**PAFAH1B3 Platelet activating factor acetylhydrolase 1b catalytic subunit 3 in Sus scrofa**

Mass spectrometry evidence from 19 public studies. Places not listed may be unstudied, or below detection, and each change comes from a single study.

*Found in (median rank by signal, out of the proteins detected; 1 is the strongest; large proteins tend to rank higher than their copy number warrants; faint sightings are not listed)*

pancreas [rank 440 of 6500 (2 studies, 420 to 470)]
lung [rank 390 of 2800 (2 studies, 140 to 650)]
cerebral cortex [rank 790 of 4600 (1 study)]
caudate nucleus [rank 890 of 5100 (1 study)]
peripheral blood mononuclear cells [rank 690 of 2800 (1 study)]
lung [rank 860 of 4200 (2 studies, 750 to 970)]
pancreatic ductal organoids [rank 1300 of 8300 (1 study)]
longissimus dorsi muscle [rank 1200 of 5100 (1 study)]
airway leukocytes [rank 1000 of 2400 (1 study)]
lung lower lobe [rank 1300 of 3200 (1 study)]
liver [rank 1700 of 5600 (1 study)]
lung upper lobe [rank 1400 of 2900 (1 study)]
IPEC-J2 cells (Sus scrofa with Salmonella enterica) [rank 1200 of 2100 (1 study)]
heart left ventricle [rank 1600 of 3500 (1 study)]
endometrium [rank 2000 of 5100 (1 study)]
IPEC-J2 cells [rank 1300 of 2000 (1 study)]
proximal colon [rank 1700 of 3500 (1 study)]
skeletal muscle [rank 1900 of 3000 (1 study)]
cecum [rank 2100 of 3500 (1 study)]
duodenum [rank 2100 of 3500 (1 study)]
anterior pituitary cells [rank 3000 of 6400 (1 study)]
granulosa cells [rank 2100 of 3100 (1 study)]

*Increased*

skeletal muscle (tibialis cranialis) of 3.5-month-old pigs | Duchenne muscular dystrophy model (DMD exon 52 deletion) vs wild type | 1.9-fold (n=3)

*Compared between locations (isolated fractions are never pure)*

gastrointestinal mucus of adult pig | jejunum vs proximal colon | 1.9-fold higher (n=3)